Homo sapiens Spindlin-3 (SPIN3) [Q5JUX0]

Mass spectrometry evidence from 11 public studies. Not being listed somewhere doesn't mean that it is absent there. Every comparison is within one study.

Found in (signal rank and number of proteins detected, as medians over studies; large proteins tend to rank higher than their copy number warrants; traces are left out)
• iPSC-derived cardiomyocytes: rank 6000 of 11000 (1 study)
• D283 Med cells: rank 6200 of 9600 (1 study)

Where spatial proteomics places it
• nucleus: NCI-H1975 cells, NCI-H2009 cells, NCI-H727 cells, iNeurons

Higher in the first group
• Torin vs DMSO, in cultured human cells (FamC set): 1.6-fold (n=4)
• 14 days of differentiation (PBS) vs undifferentiated, in human neural stem cells differentiated in culture for 14 days vs human neural stem cells in culture: quantified only in PBS (n=3)
• embryoid body differentiation vs undifferentiated stem cells, in embryoid bodies differentiated from human H9 embryonic stem cells vs human H9 embryonic stem cells: 1.8-fold (n=3)
• doxycycline-induced AFG3L2 E408Q vs uninduced (DMSO), in human HEK cells with inducible His-tagged AFG3L2: 1.8-fold (n=5)
• day 4 vs day 0 of neuronal differentiation, in H9 human embryonic stem cells differentiating into induced neurons by NGN2 induction: 1.7-fold (n=2)
• day 6 vs day 0 of neuronal differentiation, in H9 human embryonic stem cells differentiating into induced neurons by NGN2 induction: 1.5-fold (n=2)
• day 8 vs day 0 of neuronal differentiation, in H9 human embryonic stem cells differentiating into induced neurons by NGN2 induction: 1.5-fold (n=2)
• day 10 vs day 0 of neuronal differentiation, in H9 human embryonic stem cells differentiating into induced neurons by NGN2 induction: 1.8-fold (n=2)
• day 12 vs day 0 of neuronal differentiation, in H9 human embryonic stem cells differentiating into induced neurons by NGN2 induction: 1.8-fold (n=2)

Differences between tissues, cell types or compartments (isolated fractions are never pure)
• nucleus vs cytosol, resting cells, in Homo sapiens CD4+ T cells: 3.8-fold higher (n=3)

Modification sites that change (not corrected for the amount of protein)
• S195 phosphorylation (Q5JUX0): MRTX1257 (24 h) vs DMSO, in human MIA PaCa-2 pancreatic cancer cells: 1.6-fold higher (n=4)
• S43 phosphorylation (Q5JUX0): MRTX1257 (24 h) vs DMSO, in human MIA PaCa-2 pancreatic cancer cells: 1.7-fold higher (n=4)